== Escherichia coli hflD (High frequency lysogenization protein HflD) ==

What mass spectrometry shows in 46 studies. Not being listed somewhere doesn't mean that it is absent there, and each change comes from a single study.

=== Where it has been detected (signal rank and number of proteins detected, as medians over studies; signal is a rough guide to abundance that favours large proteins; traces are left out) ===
* cultured cells (Escherichia coli with Escherichia phage hildybeyeler) | rank 1100 of 2400 (1 study)
* cultured cells (Escherichia coli with Escherichia virus T7) | rank 1300 of 2700 (1 study)
* cultured cells | rank 1100 of 1900 (39 studies, middle half 950 to 1300)
* biofilm | rank 1700 of 2400 (1 study)

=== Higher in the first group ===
* Escherichia coli K-12 MG1655 cells; L31 deletion vs wild type: 2.6-fold (n=3)
* Escherichia coli W3110 Δrha cells carrying a rhamnose-inducible expression vector, grown in LB; periplasmic hGH production (OmpA signal peptide) vs empty vector: 1.9-fold (n=3)
* Escherichia coli BW25113 cells grown anaerobically in LB with nitrate; tusA deletion vs wild type: 1.5-fold (n=3)
* Escherichia coli BW25113 cells grown anaerobically in LB with nitrate; mnmA deletion vs wild type: 3.5-fold (n=3)
* Escherichia coli ATCC 25922 cells grown in LB to early stationary phase; corramycin (0.125x MIC) vs DMSO: 1.9-fold (n=4)

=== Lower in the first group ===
* engineered formatotrophic Escherichia coli K4 strains carrying the mevalonate pathway plasmid; evolved K4Me1 vs K4e parental strain, during mevalonate production: 2.6-fold (n=4)

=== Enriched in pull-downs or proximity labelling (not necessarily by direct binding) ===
* soluble lysate of Escherichia coli on Ni-NTA columns; Resc4 pull-down vs column without bait: 7.2-fold (n=2)

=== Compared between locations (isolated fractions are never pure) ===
* Escherichia coli K-12 MG1655 cells grown in LB to early stationary phase; Tris/SDS-soluble fraction vs Tris-soluble fraction: quantified only in SDS-soluble (n=3)